**SCO5751, Membrane protein, Streptomyces coelicolor**

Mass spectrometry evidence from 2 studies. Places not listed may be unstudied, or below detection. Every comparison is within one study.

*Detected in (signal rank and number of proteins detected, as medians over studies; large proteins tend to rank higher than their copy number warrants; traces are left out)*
* cultured cells: no. 1100 of 1900 (2 studies, 960 to 1200)

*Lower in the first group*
* Streptomyces coelicolor colonies grown on SFM agar; strain 2H1A vs wild type: 1.8× (n=3)
* Streptomyces coelicolor colonies grown on SFM agar; strain 2H1I vs wild type: 2.6× (n=3)
* Streptomyces coelicolor colonies grown on SFM agar; strain 8H1B vs wild type: 2.1× (n=3)
* Streptomyces coelicolor colonies grown on SFM agar; strain 9H1A vs wild type: 3.1× (n=3)
* Streptomyces coelicolor colonies grown on SFM agar; strain 9H1B vs wild type: 2× (n=3)